**45 kDa calcium-binding protein (SDF4) in Macaca mulatta**

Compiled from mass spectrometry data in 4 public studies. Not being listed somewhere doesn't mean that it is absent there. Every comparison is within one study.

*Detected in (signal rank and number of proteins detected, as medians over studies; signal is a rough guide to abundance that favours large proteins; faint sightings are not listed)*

- cerebrospinal fluid  rank 280 of 750 (1 study)
- seminal plasma  rank 650 of 1600 (1 study)
- superior temporal gyrus  rank 2000 of 6000 (1 study)
- pituitary gland  rank 2400 of 7200 (1 study)
- duodenum  rank 2700 of 5900 (1 study)
- adrenal gland  rank 3100 of 7100 (1 study)
- thyroid gland  rank 2600 of 5000 (1 study)
- stomach  rank 4200 of 6600 (1 study)

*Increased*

- gestation day 135 vs day 85 [albumin-depleted amniotic fluid from pregnant rhesus macaques]: 1.6-fold (n=7)
- gestation day 135 vs day 110 [albumin-depleted amniotic fluid from pregnant rhesus macaques]: 1.7-fold (n=7)